**SPG4 – Stationary phase protein 4 in Saccharomyces cerevisiae [Q04438]**

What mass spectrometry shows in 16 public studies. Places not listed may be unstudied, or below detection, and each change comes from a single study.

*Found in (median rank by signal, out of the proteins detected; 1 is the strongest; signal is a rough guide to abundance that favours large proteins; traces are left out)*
* colonies | #360 of 2500 (1 study)
* meiotic cells | #380 of 2600 (1 study)

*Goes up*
* wild-type Saccharomyces cerevisiae cells grown in SCD medium; tunicamycin (4 h) vs untreated, in rpn4 deletion cells: quantified only in rpn4 tunicamycin 4 h (n=4)
* Saccharomyces cerevisiae cells; 42 °C for 60 min vs 25 °C, wild type: quantified only in WT soluble 42C (n=3)
* diploid SK1 budding yeast cells; 5 h vs 0 h in sporulation medium: 4.5× (n=3)
* diploid SK1 budding yeast cells; 10 h vs 0 h in sporulation medium: 2.9× (n=3)
* Saccharomyces cerevisiae BY4741 cells; 2 h glycerol at 37°C vs glucose, wild type: 180× (n=4)
* whole cells of Saccharomyces cerevisiae strain BY4741; oleate vs glucose as carbon source: 29× (n=4)
* haploid Saccharomyces cerevisiae cells grown in SCD medium; glucose starvation in SC medium for 20 h vs exponential growth in glucose medium: 76× (n=4)
* haploid Saccharomyces cerevisiae cells grown in SCD medium; prior heat shock vs no heat shock, 1 h glucose starvation: 6.9× (n=4)
* haploid Saccharomyces cerevisiae cells grown in SCD medium; prior heat shock vs no heat shock, 20 h glucose starvation: 2.9× (n=4)

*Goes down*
* whole-cell extract of alpha-factor G1-arrested Saccharomyces cerevisiae cells; Zeocin vs untreated, in wild-type cells: 1.4× (n=3)
* whole-cell extract of alpha-factor G1-arrested Saccharomyces cerevisiae cells; Zeocin vs untreated, in arp8 deletion cells: 1.8× (n=3)
* Saccharomyces cerevisiae cells; Hsf1 depletion with Msn2/Msn4 deletion vs wild type, at 42 °C for 60 min: quantified only in WT soluble 42C (n=3)
* Saccharomyces cerevisiae cells; 30 min recovery vs YPE growth, wild type: 22× (n=3)
* Saccharomyces cerevisiae cells; 2 h recovery vs YPE growth, wild type: 51× (n=3)
* Saccharomyces cerevisiae W303-derived yeast cells; pho81 deletion vs wild type, both under phosphate starvation: 6.3× (n=3)
* Saccharomyces cerevisiae W303-derived yeast cells; atg13 pho81 double deletion vs wild type, both under phosphate starvation: 4.7× (n=3)
* Saccharomyces cerevisiae W303-derived yeast cells; atg13 pho81 double deletion vs wild type, both under nitrogen starvation: 1.6× (n=3)
* haploid Saccharomyces cerevisiae cells grown in SCD medium; antimycin A vs no antimycin A, 20 h glucose starvation: 39× (n=4)

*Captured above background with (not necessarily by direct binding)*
* streptavidin pull-downs of desthiobiotin-labeled proteins from Saccharomyces cerevisiae cells; DestniID-Odc1 proximity labeling vs empty-vector control: quantified only in DestniID-Odc1 (n=3)

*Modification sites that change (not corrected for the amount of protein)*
* S60 phosphorylation (Q04438): Saccharomyces cerevisiae cells grown in SD medium; PKA inhibitor vs untreated, under heat shock: 13× higher (n=3)
* S60 phosphorylation (Q04438): Saccharomyces cerevisiae cells grown in SD medium; 8 days of starvation vs exponential growth, both untreated: quantified only in day 8 untreated (n=3)
* S60 phosphorylation (Q04438): Saccharomyces cerevisiae wild-type cells grown in synthetic dextrose complete medium; nitrogen starvation vs exponential growth, wild type: 3.2× higher (n=6)
* S60 phosphorylation (Q04438): Saccharomyces cerevisiae BY4741 cells; starvation vs exponential growth: 390× higher (n=2)
* S63 phosphorylation (Q04438): Saccharomyces cerevisiae cells grown in SD medium; 8 days of starvation vs exponential growth, both untreated: quantified only in day 8 untreated (n=3)
* S63 phosphorylation (Q04438): Saccharomyces cerevisiae BY4741 cells; starvation vs exponential growth: 50× higher (n=2)
* S66 phosphorylation (Q04438): Saccharomyces cerevisiae cells grown in synthetic dextrose complete medium; rapamycin for 1 h vs untreated, in npr1 deletion cells: 3.2× higher (n=3)
* S66 phosphorylation (Q04438): Saccharomyces cerevisiae cells grown in SD medium; 8 days of starvation vs exponential growth, both untreated: quantified only in day 8 untreated (n=3)
* S67 phosphorylation (Q04438): Saccharomyces cerevisiae cells grown in SD medium; 8 days of starvation vs exponential growth, both untreated: quantified only in day 8 untreated (n=3)